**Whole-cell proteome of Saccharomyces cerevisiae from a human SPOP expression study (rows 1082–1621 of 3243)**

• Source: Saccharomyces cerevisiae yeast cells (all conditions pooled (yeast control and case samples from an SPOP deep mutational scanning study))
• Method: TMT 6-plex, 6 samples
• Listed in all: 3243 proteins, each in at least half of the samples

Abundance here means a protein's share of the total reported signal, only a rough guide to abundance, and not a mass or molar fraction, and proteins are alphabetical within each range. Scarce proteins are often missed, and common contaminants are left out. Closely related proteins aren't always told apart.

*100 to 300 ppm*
• ABP140
• ACH1
• ADH5
• ADR1
• AFG3
• AIF1
• AIM2
• AKL1
• ALE1
• ALG11
• ALG12
• ALG5
• ALT1
• AOS1
• APD1
• APE4
• APL3
• APL4
• APL5
• APT1
• ARP7
• ARP8
• ASF1
• ASP1
• AST1
• ATG18
• ATG27
• ATP3
• BCH1
• BEM1
• BFR2
• BIO2
• BMH1
• BNI1
• BOI2
• BRE5
• BRO1
• BRX1
• BUD6
• CBP6
• CDC55
• CDC9
• CDS1
• CEG1
• CEX1
• CHO2
• CHS5
• CKB1
• CKB2
• CKI1
• CLC1
• CMD1
• CMK1
• CMS1
• CNS1
• COQ11
• COQ5
• COQ8
• CPR7
• CTF4
• CWH43
• DBP8
• DCS1
• DCS2
• DDI1
• DID2
• DID4
• DIM1
• DJP1
• DLD2
• DNF2
• DSD1
• DUG2
• DYN2
• EAP1
• EFG1
• EFM1
• EFR3
• ELO1
• EMP24
• ENT2
• EPS1
• ERG7
• ERP4
• ESF2
• ESS1
• EXO84
• FES1
• FIS1
• FMP10
• FOL1
• FTR1
• GAD1
• GBP2
• GCD2
• GCD6
• GCN3
• GEA1
• GET1
• GIM5
• GIN4
• GIP3
• GLC7
• GLO1
• GLO3
• GND2
• GPI17
• GPN2
• GPT2
• GRX2
• GSY1
• GUT2
• GYP7
• HAT1
• HEM1
• HEM12
• HEM4
• HMG2
• HNT1
• HOG1
• HPT1
• HRB1
• HRP1
• HRR25
• HSL7
• HSM3
• HTB2
• HXT7
• IDI1
• IES6
• IFA38
• IMP3
• INO80
• IPI3
• IRA2
• IRC24
• ISD11
• KAE1
• KAP104
• KAP120
• KRR1
• KTI12
• KTR3
• KTR4
• LOC1
• LRP1
• LSB3
• LSM1
• LSM12
• LSM7
• LSO2
• MAK10
• MAK5
• MAP1
• MAS1
• MCD4
• MCM3
• MCM6
• MCX1
• MCY1
• MDY2
• MET13
• MET18
• MEU1
• MFT1
• MGM1
• MKT1
• MLP2
• MNN1
• MNN11
• MNN2
• MRPL1
• MRS6
• MSC7
• MSH6
• MSN5
• MTD1
• MYO4
• NAB3
• NAS6
• NEO1
• NET1
• NGL2
• NHP6B
• NMA1
• NNR2
• NOB1
• NOP15
• NOT3
• NRD1
• NSA1
• NSA2
• NTE1
• NUC1
• NUM1
• NUP116
• NUP120
• NUP145
• OSH3
• OSM1
• OST3
• OYE3
• PAH1
• PAM16
• PAN1
• PBP1
• PBR1
• PBS2
• PCT1
• PHO5
• PHO91
• PIK1
• PKC1
• PMT4
• POM33
• PPT1
• PRM15
• PRP6
• PRP8
• PSG1
• PSK1
• PTC2
• PTH2
• PUF3
• QDR2
• QRI1
• RAD27
• RAI1
• RBK1
• RCF1
• REH1
• RET1
• RFS1
• RGD2
• RIB3
• RIM20
• ROK1
• ROT2
• RPB11
• RPC53
• RPC82
• RPF2
• RPL33B
• RPL7B
• RPL9B
• RPN10
• RPN14
• RPP1B
• RRB1
• RRP15
• RRP17
• RRS1
• RSC9
• RSR1
• RTF1
• RTN2
• RTT103
• SAP155
• SAS10
• SBA1
• SCJ1
• SDH1
• SDO1
• SDS23
• SEC12
• SEC17
• SEC6
• SEC66
• SEC72
• SED4
• SEH1
• SEN1
• SET5
• SFB3
• SGD1
• SGV1
• SHE4
• SHP1
• SIN3
• SKT5
• SLM1
• SLT2
• SMC1
• SMY1
• SNF4
• SNF7
• SOF1
• SPA2
• SPB4
• SRP101
• SRP40
• SSD1
• SSF1
• SSP120
• STU2
• SWI3
• SYP1
• TAF12
• TAO3
• TCD1
• TFG1
• TFG2
• THO1
• TIF4632
• TIP41
• TPK2
• TRA1
• TRL1
• TRM10
• TRM5
• TRM8
• TRM82
• TRP4
• TYR1
• TYW1
• UBC4
• UBP1
• UBX2
• UBX7
• UGA2
• UTP13
• UTP18
• UTP21
• UTP4
• UTP7
• UTP9
• UTR4
• VID27
• VPS16
• VPS17
• VPS24
• VPS9
• YAR1
• YBL036C
• YBL055C
• YBP1
• YCR087C-A
• YDR248C
• YGR210C
• YGR250C
• YGR266W
• YHI9
• YHR112C
• YHR127W
• YJR142W
• YLH47
• YLR287C
• YML131W
• YMR196W
• YNL108C
• YOL057W
• YOR1
• YOR131C
• YPP1
• YPR127W
• YPT32
• YRA2
• YRB2
• YRB30
• YTM1

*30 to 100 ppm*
• AAT1
• ABD1
• ABZ2
• ACF2
• ACL4
• AIM45
• AIM46
• AKR1
• ALG2
• APA1
• APM1
• APM3
• APN1
• ARC19
• ARC40
• ARD1
• ARE1
• ATF2
• ATM1
• AVL9
• BET3
• BRR2
• CBK1
• CCA1
• CDC25
• CDC73
• CFT2
• CHA1
• CHS1
• CIT2
• CMP2
• COG3
• COQ6
• CST6
• CWH41
• CYC1
• CYC8
• DBF2
• DDP1
• DET1
• DPP1
• DUN1
• EAF3
• ECM1
• ECM32
• EDC3
• EGH1
• EHD3
• ELP4
• EMP70
• ENT5
• ERG25
• ERG29
• ERV29
• FCF2
• FDC1
• FYV6
• GAS1
• GCD10
• GCD14
• GEF1
• GIR2
• GOS1
• GPA1
• GTB1
• HAM1
• HCS1
• HMF1
• HMT1
• HPR1
• HRK1
• HSP12
• IOC3
• IRC22
• IRR1
• ITC1
• IXR1
• JIP5
• KIN1
• KRE5
• KRI1
• LAS17
• LCB1
• LIP5
• LOA1
• MAD2
• MAK16
• MDH3
• MET14
• MIC60
• MNN10
• MRP1
• MTR10
• NAR1
• NDC1
• NOP16
• NOP6
• NQM1
• NUP84
• NUT1
• OMS1
• OPI10
• OST1
• PAF1
• PAM18
• PDR11
• PEP12
• PHO3
• PMC1
• POL3
• PPZ1
• PRS2
• PTA1
• PTP1
• QNS1
• RAV1
• RBD2
• RFC3
• RGI1
• RGP1
• RIB2
• RKM4
• RPE1
• RPL37A
• RPL4B
• RPS26B
• RRP6
• RRP8
• RSC2
• RSC3
• RSC4
• RUP1
• SCT1
• SEC1
• SEC10
• SEC15
• SFB2
• SIP3
• SIR3
• SKI8
• SLH1
• SMC2
• SMC4
• SNZ3
• SPC3
• SRO7
• SRP14
• STV1
• SUA5
• SVP26
• TAP42
• TDA3
• TFC4
• TGL1
• TLG2
• TMA20
• TOM22
• TOM40
• TOR1
• TRS120
• UBC9
• UBX4
• UTP5
• VAC14
• VPS35
• VTH1
• YBR053C
• YBR096W
• YGR111W
• YGR117C
• YJR096W
• YKL023W
• YKL100C
• YME2
• YML079W
• YNL040W
• YNL320W
• YOR283W
• YPL067C
• YTA7